Homo sapiens Neuron navigator 3 (NAV3)

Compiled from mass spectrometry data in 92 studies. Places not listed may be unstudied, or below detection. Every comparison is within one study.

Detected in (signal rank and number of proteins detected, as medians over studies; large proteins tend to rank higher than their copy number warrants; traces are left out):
- hair shaft; no. 110 of 440 (1 study)
- LM2 cells; no. 1100 of 7400 (1 study)
- iPSC-derived retinal pigment epithelium; no. 1300 of 7600 (1 study)
- MFM223 and MDA-MB-231 cells; no. 1500 of 6900 (1 study)
- RKO cells; no. 1700 of 7000 (5 studies, 430 to 2400)
- OCI-AML3 cells; no. 1300 of 4300 (3 studies, 1300 to 2600)
- iPSC-derived cortical neurons; no. 1700 of 4600 (1 study)
- SIG-M5 cells; no. 2000 of 5800 (1 study)
- heart left ventricle; no. 1300 of 2500 (1 study)
- MRC-5 cells (Homo sapiens with Simian adenovirus Y25 with Severe acute respiratory syndrome coronavirus 2); no. 2000 of 5900 (1 study)
- colon cancer cells; no. 2300 of 6100 (1 study)
- HAP1 cells; no. 2600 of 7100 (3 studies, 700 to 3700)
- HFFF2 cells; no. 2500 of 6700 (1 study)
- MRC-5 cells; no. 2600 of 5900 (1 study)
- mesangial cells; no. 2800 of 6800 (1 study)
- mesenchymal stem cells; no. 3000 of 6900 (2 studies, 1200 to 4800)
- cortical organoids; no. 2800 of 6100 (1 study)
- MDA-MB-231 cells; no. 3100 of 6400 (5 studies, 1800 to 5000)
- hTERT RPE-1 cells; no. 3600 of 7800 (2 studies, 2800 to 4400)
- MV4-11 cells; no. 3400 of 6900 (2 studies, 2500 to 4400)
- SK-MEL-147 cells; no. 3700 of 8000 (1 study)
- HFF-1 cells (Homo sapiens with Human betaherpesvirus 5); no. 3000 of 5100 (1 study)
- fibroblasts; no. 3700 of 7300 (1 study)
- fibroblasts (Homo sapiens with Murine respirovirus); no. 3700 of 7300 (1 study)
- ERα-CALUX cells; no. 3100 of 4700 (1 study)
- CD34+ hematopoietic stem/progenitor cells; no. 3800 of 7000 (1 study)
- A549 cells (Homo sapiens with Influenza A virus); no. 4300 of 8600 (1 study)
- BLM cells; no. 4100 of 7700 (1 study)
- organotypic epidermis; no. 3800 of 6700 (1 study)
- bone marrow mesenchymal stem cells; no. 3900 of 7100 (1 study)
- gingival fibroblasts (Homo sapiens with Human alphaherpesvirus 1); no. 3400 of 5200 (1 study)
- U2OS cells; no. 4200 of 8100 (2 studies, 2700 to 5800)
- BJ-5ta cells; no. 3800 of 6400 (1 study)
- A549-ACE2 cells (Homo sapiens with Severe acute respiratory syndrome coronavirus 2); no. 3400 of 5200 (1 study)
- kidney tubular epithelial cells; no. 4700 of 9200 (1 study)
- 1321N1 cells; no. 5100 of 11000 (1 study)
- HT-1080 cells; no. 4700 of 8900 (1 study)
- foreskin fibroblasts; no. 4900 of 9000 (1 study)
- retinal pigment epithelium; no. 4400 of 7100 (1 study)
- HFFF2 cells (Homo sapiens with Human betaherpesvirus 5); no. 4400 of 6800 (1 study)
- HFFF-TERT fibroblasts (Homo sapiens with human cytomegalovirus); no. 4000 of 5800 (1 study)
- cerebral organoids; no. 4200 of 6100 (1 study)
- SUM159PT cells; no. 4600 of 7200 (1 study)
- TIG-3 cells; no. 4500 of 6700 (1 study)
- SK-MEL-2 cells; no. 4500 of 6600 (1 study)
- iPSC-derived dopaminergic neurons; no. 5200 of 8800 (1 study)
- osteosarcoma cells; no. 4700 of 7100 (1 study)
- LPS141 cells; no. 4600 of 6600 (1 study)
- 1BR3-hTERT cells; no. 4900 of 7400 (1 study)
- prefrontal cortex; no. 5300 of 8500 (1 study)
- osteoblasts; no. 4900 of 7100 (1 study)
- iPSC-derived neural cells; no. 5400 of 8300 (1 study)
- MDA-MB-468 cells; no. 6200 of 11000 (1 study)
- cultured cancer cells; no. 5700 of 8300 (1 study)
- SK-MEL-28 cells; no. 6800 of 11000 (1 study)
- Huh7 cells; no. 7000 of 11000 (1 study)
- HCT116 cells; no. 7400 of 11000 (1 study)
- LS180 cells; no. 7500 of 11000 (1 study)

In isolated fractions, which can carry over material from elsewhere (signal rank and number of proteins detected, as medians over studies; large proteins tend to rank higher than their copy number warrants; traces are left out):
- fibroblasts, organelles (Homo sapiens with Murine respirovirus); no. 1300 of 6700 (1 study)
- fibroblasts, organelles; no. 1600 of 6700 (1 study)
- fibroblasts, cytosol (Homo sapiens with Murine respirovirus); no. 1700 of 5900 (1 study)
- fibroblasts, cytosol; no. 1800 of 6100 (1 study)

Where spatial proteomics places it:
- nucleus/chromatin; U2OS cells
- ribosome; SGBS adipocytes
- ribosome and other large protein complexes (UniProt gives nucleus); A549 cells
- ribosome and protein complexes (UniProt gives nucleus); A549 cells

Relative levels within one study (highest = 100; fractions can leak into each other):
- BT-549 cells 100, HCC1937 cells 71, HCC1187 cells 41, SK-BR-3 cells 40, down to MCF7 cells 24
- MDA-MB-157 cells 100, HCC38 cells 88, SUM149PT cells 75, HCC1419 cells 60, down to MCF7 cells 35
- RKO cells 100, HT-29 cells 12, induced pluripotent stem cells 11
- OCI-AML3 cells 100, SIG-M5 cells 51, EOL-1 cells 5, MM1 cells 3, down to Mono-Mac-6 cells 1
- stromal vascular fraction 100, adipocytes 12
- LPS141 cells 100, SK-MEL-147 cells 62, BLM cells 49, SK-MEL-2 cells 45

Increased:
- ancestral SARS-CoV-2 (3 days) vs not infected — human Calu-3 lung adenocarcinoma cells — 1.3× (n=3)
- cortical organoids (IDMA medium) vs undifferentiated iPSCs — 10-week cortical organoids differentiated from human induced pluripotent stem cells vs human induced pluripotent stem cells (UCLiOO017-A-1 line) — quantified only in IDMA organoid (n=3)
- cortical organoids (BrainPhys medium) vs undifferentiated iPSCs — 10-week cortical organoids differentiated from human induced pluripotent stem cells vs human induced pluripotent stem cells (UCLiOO017-A-1 line) — quantified only in BrainPhys organoid (n=3)
- covalent PIN1 inhibitor CL41 vs DMSO — cultured human cells — 1.8× (n=2)
- covalent PIN1 inhibitor CL71 vs DMSO — cultured human cells — 1.7× (n=2)
- covalent PIN1 inhibitor CL74 vs DMSO — cultured human cells — 1.6× (n=2)
- gefitinib-resistant HCC827/GR vs parental HCC827 — human HCC827 lung adenocarcinoma cells — 2.2× (n=3)
- elesclomol with CuCl2 vs vehicle (DMSO) — human HT-1080 fibrosarcoma cells — 1.4× (n=3)
- hydrogen peroxide (2 h, lysed 24 h later) vs untreated — proliferative early-passage human IMR90 lung fibroblasts — 1.7× (n=3)
- Ngn2-induced neurons (18 days) vs hiPSCs — human hiPSC-derived Ngn2-induced neurons vs human hiPSCs — 13× (n=2)
- day 7 of neuronal induction vs undifferentiated iPSCs — human iPSC-derived cells carrying doxycycline-inducible NGN2, cultured feeder-free — quantified only in Day 7 neurons (n=3)
- day 14 of neuronal induction vs undifferentiated iPSCs — human iPSC-derived cells carrying doxycycline-inducible NGN2, cultured feeder-free — quantified only in Day 14 neurons (n=3)
- day 14 of neuronal differentiation vs undifferentiated iPSCs — human KOLF2.1J iPSCs differentiated into neurons in culture — 1.9× (n=5)
- day 21 of neuronal differentiation vs undifferentiated iPSCs — human KOLF2.1J iPSCs differentiated into neurons in culture — 2.3× (n=5)
- day 28 of neuronal differentiation vs undifferentiated iPSCs — human KOLF2.1J iPSCs differentiated into neurons in culture — 2.2× (n=5)
- erdafitinib-resistant vs parental — human JMSU1 bladder cancer cells — 3.2× (n=3)
- 10 µM TBBPA vs DMSO (8 days) — in vitro differentiated human SGBS adipocytes — 2.8× (n=4)
- EL133 vs DMSO — human U2OS cells — 1.5× (n=4)
- Bardoxolone vs DMSO — human U2OS cells — 1.9× (n=4)

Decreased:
- 6 Gy irradiation (48 h) vs untreated, in PBRM1 knockout cells — human 1BR3-hTERT immortalized fibroblasts — 1.5× (n=2)
- LPS (24 h) vs untreated — differentiated polarized monolayers of human ARPE-19 cells — 1.6× (n=3)
- FBL knockdown vs scrambled control, 48 h — cultured human cells — 1.5× (n=3)
- FBL knockdown vs scrambled control, 96 h — cultured human cells — 1.5× (n=3)
- day 3 of neuronal differentiation vs undifferentiated iPSCs — human KOLF2.1J iPSCs differentiated into neurons in culture — 5.5× (n=5)
- differentiation day 1 (24 h) vs proliferating myoblasts (day -1) — immortalized human KM155C25 skeletal muscle satellite cells — 2.2× (n=3)
- differentiation day 2 (48 h) vs proliferating myoblasts (day -1) — immortalized human KM155C25 skeletal muscle satellite cells — 2.1× (n=3)
- differentiation day 3 (72 h) vs proliferating myoblasts (day -1) — immortalized human KM155C25 skeletal muscle satellite cells — 1.5× (n=3)
- palbociclib (7 days) vs DMSO, in serum-containing medium — human MDA-MB-231 breast cancer cells — 1.5× (n=2)
- palbociclib (7 days) vs DMSO, serum-free medium for the last 24 h — human MDA-MB-231 breast cancer cells — 1.4× (n=3)
- radioresistant vs parental (radiosensitive) — human MDA-MB-231 triple-negative breast cancer cells — 2.1× (n=3)
- day 2 vs day 0 of adipogenic induction, no inhibitor — human mesenchymal stem cells during induced adipogenic differentiation — 2.6× (n=3)
- 5 uM brequinar (24 h) vs DMSO — human PaTu-8902 pancreatic cancer cells — 1.6× (n=3)
- 5 uM brequinar (24 h) vs DMSO — human PaTu-8988T pancreatic cancer cells — 1.6× (n=3)
- 48 h after enzymatic dissociation vs undissociated monolayer — human induced pluripotent stem cell-derived retinal pigment epithelium monolayers — 1.8× (n=3)
- vemurafenib-resistant vs vemurafenib-sensitive parental cells — human RKO colon carcinoma cells — 1.8× (n=7)
- 10 µM TBBPS vs DMSO (4 days) — in vitro differentiated human SGBS adipocytes — 1.9× (n=4)
- 10 µM TCBPS vs DMSO (4 days) — in vitro differentiated human SGBS adipocytes — 1.7× (n=4)
- rosiglitazone vs DMSO (8 days) — in vitro differentiated human SGBS adipocytes — 1.9× (n=3)
- 10 µM TBBPS vs DMSO (8 days) — in vitro differentiated human SGBS adipocytes — 1.7× (n=4)
- differentiation for 10 days vs undifferentiated, wild type — human SH-SY5Y neuroblastoma cells — 4.2× (n=3)
- CDS2 knockout vs control sgRNA — human SK-MEL-2 melanoma cells — 1.7× (n=4)

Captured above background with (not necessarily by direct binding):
- IRF9-TurboID vs TurboID-GFP, both with IFN-α2 for 120 min — streptavidin pull-downs of biotinylated proteins from human MRC-5/hTERT lung fibroblasts expressing TurboID fusions — 9.2× (n=3)
- TYK2-TurboID vs TurboID-GFP-NES, both with IFN-α2 for 120 min — streptavidin pull-downs of biotinylated proteins from human MRC-5/hTERT lung fibroblasts expressing TurboID fusions — 7.8× (n=3)
- TMEM9B-AS1 RNA pull-down vs negative control RNA pull-down — RNA pull-downs from differentiated primary human skeletal muscle myotubes — quantified only in TMEM9B-AS1 RNA (n=3)
- BRCA1 lacking exon 11 pull-down vs empty vector pull-down — anti-TY-1 pull-downs from human RPE1 hTERT TP53-/- BRCA1-/- cells with dox-inducible BRCA1 constructs — quantified only in BRCA1 delta11 (n=3)

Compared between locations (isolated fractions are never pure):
- primary adipocytes vs stromal vascular fraction — Homo sapiens — 7.6× lower (n=7)
- foreskin fibroblasts vs H9 embryonic stem cells — Homo sapiens — 5.3× higher (n=3)
- RKO cells vs iPSCs — Homo sapiens — 8.5× higher (n=3)

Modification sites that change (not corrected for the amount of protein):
- K1068 acetylation (Q8IVL0): MS-275 (3 µM, 24 h) vs untreated — human HAP1 cells — 1.4× lower (n=3)
- K1068 acetylation (Q8IVL0): HDAC2 knockout with catalytically inactive HDAC2 vs wild type — human HAP1 cells — 1.6× lower (n=3)
- K482 acetylation (Q8IVL0): MS-275 (3 µM, 24 h) vs untreated — human HAP1 cells — 1.5× lower (n=3)
- K482 acetylation (Q8IVL0): catalytically inactive HDAC2 transgene vs wild type — human HAP1 cells — 1.7× lower (n=3)
- K482 acetylation (Q8IVL0): HDAC2 knockout with catalytically inactive HDAC2 vs wild type — human HAP1 cells — 3.7× lower (n=3)
- K482 acetylation (Q8IVL0): HDAC3 knockout with catalytically inactive HDAC3 vs wild type — human HAP1 cells — 3.4× lower (n=3)
- S1039 phosphorylation (Q8IVL0): RICTOR shRNA vs scrambled shRNA, both not irradiated — human ACHN kidney cancer cells with RICTOR shRNA vs human ACHN kidney cancer cells with scrambled shRNA — 2.8× lower (n=4)
- S1039 and/or S1045 phosphorylation (Q8IVL0): 2 µM rosiglitazone vs solvent control — differentiated human SGBS adipocytes at day 12 — 4.6× lower (n=4)
- S1039 and/or S1045 phosphorylation (Q8IVL0): differentiated adipocytes (solvent) vs preadipocytes — differentiated human SGBS adipocytes at day 12 vs human SGBS preadipocytes — 3.4× higher (n=4)
- S1044 phosphorylation (Q8IVL0): 2 µM rosiglitazone vs solvent control — differentiated human SGBS adipocytes at day 12 — 4.6× lower (n=4)
- S1044 phosphorylation (Q8IVL0): differentiated adipocytes (solvent) vs preadipocytes — differentiated human SGBS adipocytes at day 12 vs human SGBS preadipocytes — 2.4× higher (n=4)
- S1045 phosphorylation (Q8IVL0): RICTOR shRNA vs scrambled shRNA, both not irradiated — human ACHN kidney cancer cells with RICTOR shRNA vs human ACHN kidney cancer cells with scrambled shRNA — 2.8× lower (n=4)
- S1113 phosphorylation (Q8IVL0): 10% serum (10 min) vs untreated — human DLD-1 cells — 2.6× higher (n=4)
- S1113 phosphorylation (Q8IVL0): 10% serum (10 min) vs untreated — human HaCaT cells — 2.3× higher (n=4)
- S1113 phosphorylation (Q8IVL0): glucagon vs vehicle — human hepatocellular carcinoma cells, phosphopeptide-enriched — 2.1× higher (n=4)
- S1113 phosphorylation (Q8IVL0): cisplatin for 24 h vs untreated, V5 control cells — human OVCAR5 ovarian cancer cells — 2.2× lower (n=4)
- S1170 phosphorylation (Q8IVL0): 4 days vs 0 min of differentiation — human pluripotent stem cells differentiating into cerebral organoids — 5.7× higher (n=4)
- S1170 phosphorylation (Q8IVL0): 8 days vs 0 min of differentiation — human pluripotent stem cells differentiating into cerebral organoids — 10× higher (n=4)
- S1186 phosphorylation (Q8IVL0): CT45 siRNA vs control siRNA, untreated — human 59M ovarian cancer cells — 2.2× higher (n=4)
- S1186 phosphorylation (Q8IVL0): CT45 siRNA vs control siRNA, carboplatin — human 59M ovarian cancer cells — 1.8× higher (n=4)
- S1186 phosphorylation (Q8IVL0): 10% serum (10 min) vs untreated — human cardiac myocytes (HCM) in culture — 3× lower (n=4)
- S1186 phosphorylation (Q8IVL0): 10% serum (10 min) vs untreated — human DLD-1 cells — 3.7× lower (n=4)
- S1186 phosphorylation (Q8IVL0): Salmonella infection (30 min) vs uninfected — human HCT116 cells — 1.9× lower (n=3)
- S1186 phosphorylation (Q8IVL0): 2 µM rosiglitazone vs solvent control — differentiated human SGBS adipocytes at day 12 — 5.6× lower (n=4)
- S1186 phosphorylation (Q8IVL0): differentiated adipocytes (solvent) vs preadipocytes — differentiated human SGBS adipocytes at day 12 vs human SGBS preadipocytes — 3.7× higher (n=4)
- S1186 phosphorylation (Q8IVL0): 10 µM L41 (72 h) vs untreated — human U251 glioblastoma cells — 3.1× lower (n=4)
- S1186 phosphorylation (Q8IVL0): 10 µM ALGERNON (72 h) vs untreated — human U251 glioblastoma cells — 1.5× lower (n=4)
- S1189 phosphorylation (Q8IVL0): CT45 siRNA vs control siRNA, untreated — human 59M ovarian cancer cells — 3.8× higher (n=4)
- S1189 phosphorylation (Q8IVL0): USP7 inhibitor (2 h) vs untreated — human retinal pigment epithelial cells — 1.7× higher (n=3)
- S1189 phosphorylation (Q8IVL0): USP7 inhibitor (4 h) vs untreated — human retinal pigment epithelial cells — 2.1× higher (n=2)
- S1189 phosphorylation (Q8IVL0): okadaic acid vs untreated — human retinal pigment epithelial cells — 2.2× higher (n=3)
- S1189 phosphorylation (Q8IVL0): DYRK1B-SFB overexpression (doxycycline, 36 h) vs DYRK1B control line — human RPE1 epithelial cells — 1.6× lower (n=2)
- S1189 phosphorylation (Q8IVL0): 10 µM L41 (72 h) vs untreated — human U251 glioblastoma cells — 3.1× lower (n=4)
- S1189 and/or S1190 phosphorylation (Q8IVL0): 2 µM rosiglitazone vs solvent control — differentiated human SGBS adipocytes at day 12 — 5.4× lower (n=4)
- S1189 and/or S1190 phosphorylation (Q8IVL0): differentiated adipocytes (solvent) vs preadipocytes — differentiated human SGBS adipocytes at day 12 vs human SGBS preadipocytes — 3.6× higher (n=4)
- S1190 phosphorylation (Q8IVL0): 10% serum (10 min) vs untreated — human cardiac myocytes (HCM) in culture — 3.6× lower (n=4)
- S1190 phosphorylation (Q8IVL0): 10% serum (10 min) vs untreated — human DLD-1 cells — 4.7× lower (n=4)
- S1245 phosphorylation (Q8IVL0): Salmonella infection (30 min) vs uninfected — human HCT116 cells — 1.8× lower (n=3)
- S1245 phosphorylation (Q8IVL0): Salmonella infection for 2 h vs 30 min — human HCT116 cells — 1.8× higher (n=3)
- S1245 phosphorylation (Q8IVL0): erdafitinib-resistant vs parental — human JMSU1 bladder cancer cells — 5.9× higher (n=3)
- S1245 phosphorylation (Q8IVL0): 10% serum (10 min) vs untreated — human ML-1 cells — 2.7× lower (n=4)
- S1245 phosphorylation (Q8IVL0): USP7 inhibitor (2 h) vs untreated — human retinal pigment epithelial cells — 1.5× lower (n=3)
- S1245 phosphorylation (Q8IVL0): DYRK1B-SFB overexpression (doxycycline, 36 h) vs DYRK1B control line — human RPE1 epithelial cells — 1.4× lower (n=2)
- S1459 phosphorylation (Q8IVL0): 10% serum (10 min) vs untreated — human DLD-1 cells — 5× higher (n=4)
- S1463 phosphorylation (Q8IVL0): 10% serum (10 min) vs untreated — human DLD-1 cells — 5× higher (n=4)
- S1482 phosphorylation (Q8IVL0): trametinib (1 µM, 2 h) vs DMSO — human WM239a melanoma cells stably expressing BRAF V600E — 5.6× lower (n=4)
- S1487 phosphorylation (Q8IVL0): 10% serum (10 min) vs untreated — human DLD-1 cells — 49× lower (n=4)
- S1670 phosphorylation (Q8IVL0): 10% serum (10 min) vs untreated — human cardiac myocytes (HCM) in culture — 45× lower (n=4)
- S1730 phosphorylation (Q8IVL0): 10% serum (10 min) vs untreated — human cardiac myocytes (HCM) in culture — 33× lower (n=4)
- S1730 phosphorylation (Q8IVL0): 10% serum (10 min) vs untreated — human HaCaT cells — 39× higher (n=4)
- S1730 phosphorylation (Q8IVL0): 10% serum (10 min) vs untreated — human ML-1 cells — 1.9× lower (n=4)
- S1743 phosphorylation (Q8IVL0): 10% serum (10 min) vs untreated — human cardiac myocytes (HCM) in culture — 2.7× lower (n=4)
- S275 phosphorylation (Q8IVL0): CT45 siRNA vs control siRNA, untreated — human 59M ovarian cancer cells — 1.5× higher (n=4)
- S275 phosphorylation (Q8IVL0): okadaic acid vs untreated — human retinal pigment epithelial cells — 1.5× lower (n=3)
- S275 phosphorylation (Q8IVL0): DYRK1B-SFB overexpression (doxycycline, 36 h) vs DYRK1B control line — human RPE1 epithelial cells — 1.3× lower (n=2)
- S275 phosphorylation (Q8IVL0): DYRK1A(WT)-SFB overexpression vs parental — human RPE-1 retinal pigment epithelial cells — 1.4× lower (n=4)
- S275 phosphorylation (Q8IVL0): kinase-dead DYRK1A(K188R)-SFB vs wild-type DYRK1A-SFB overexpression — human RPE-1 retinal pigment epithelial cells — 1.3× higher (n=4)
- S275 phosphorylation (Q8IVL0): 2 µM rosiglitazone vs solvent control — differentiated human SGBS adipocytes at day 12 — 2.2× lower (n=4)
- S275 phosphorylation (Q8IVL0): 1 day vs 0 min of differentiation — human pluripotent stem cells differentiating into cerebral organoids — 1.9× higher (n=4)
- S275 phosphorylation (Q8IVL0): 4 days vs 0 min of differentiation — human pluripotent stem cells differentiating into cerebral organoids — 4.8× higher (n=4)
- S275 phosphorylation (Q8IVL0): 8 days vs 0 min of differentiation — human pluripotent stem cells differentiating into cerebral organoids — 6.9× higher (n=4)
- S325 phosphorylation (Q8IVL0): 10% serum (10 min) vs untreated — human cardiac myocytes (HCM) in culture — 11× lower (n=4)
- S354 phosphorylation (Q8IVL0): okadaic acid vs untreated — human retinal pigment epithelial cells — 3.3× higher (n=3)
- S358 phosphorylation (Q8IVL0): DYRK1B-SFB overexpression (doxycycline, 36 h) vs DYRK1B control line — human RPE1 epithelial cells — 1.4× higher (n=2)
- S542 phosphorylation (Q8IVL0): 10% serum (10 min) vs untreated — human cardiac myocytes (HCM) in culture — 15× higher (n=4)
- S542 phosphorylation (Q8IVL0): cisplatin for 24 h vs untreated, V5 control cells — human OVCAR5 ovarian cancer cells — quantified only in V5 untreated (n=4)
- S560 phosphorylation (Q8IVL0): cisplatin for 24 h vs untreated, V5-CT45 cells — human OVCAR5 ovarian cancer cells — 1.6× lower (n=4)
- S654 phosphorylation (Q8IVL0): cisplatin for 24 h vs untreated, V5 control cells — human OVCAR5 ovarian cancer cells — 2.4× lower (n=4)
- S797 phosphorylation (Q8IVL0): 10% serum (10 min) vs untreated — human cardiac myocytes (HCM) in culture — 19× lower (n=4)
- S988 phosphorylation (Q8IVL0): 10% serum (10 min) vs untreated — human cardiac myocytes (HCM) in culture — 2.7× lower (n=4)
- T1092 phosphorylation (Q8IVL0): 10% serum (10 min) vs untreated — human cardiac myocytes (HCM) in culture — 3.5× lower (n=4)
- T1420 phosphorylation (Q8IVL0): 10% serum (10 min) vs untreated — human cardiac myocytes (HCM) in culture — 3.1× lower (n=4)
- T357 phosphorylation (Q8IVL0): kinase-dead DYRK1A(K188R)-SFB vs wild-type DYRK1A-SFB overexpression — human RPE-1 retinal pigment epithelial cells — 1.5× lower (n=4)
- T644 phosphorylation (Q8IVL0): 10% serum (10 min) vs untreated — human DLD-1 cells — 10× lower (n=4)
- T842 phosphorylation (Q8IVL0): 10% serum (10 min) vs untreated — human DLD-1 cells — 1.9× lower (n=4)